# clpP (ATP-dependent Clp protease proteolytic subunit) in Akkermansia muciniphila [B2UQZ2]

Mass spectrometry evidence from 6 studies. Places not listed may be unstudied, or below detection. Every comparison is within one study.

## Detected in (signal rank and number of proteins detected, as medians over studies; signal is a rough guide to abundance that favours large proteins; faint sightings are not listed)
cultured cells — no. 610 of 1400 (4 studies, 230 to 850)
feces (Mus musculus with Bacteroides caecimuris with Akkermansia muciniphila) — no. 1400 of 3900 (1 study)

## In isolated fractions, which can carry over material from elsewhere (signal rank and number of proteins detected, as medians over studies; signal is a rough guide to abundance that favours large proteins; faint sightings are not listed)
cultured cells, extracellular vesicles — no. 29 of 1200 (1 study)
cultured cells, EV-free supernatant — no. 200 of 1000 (1 study)

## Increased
added Akkermansia muciniphila vs Bacteroides caecimuris alone, in control mice — feces of gnotobiotic mice colonized with Bacteroides caecimuris — quantified only in wild type, +Akkermansia (n=6)

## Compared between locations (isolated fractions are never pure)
extracellular vesicles vs EV-free supernatant — secreted fractions of Akkermansia muciniphila culture medium — 2.5× higher (n=3)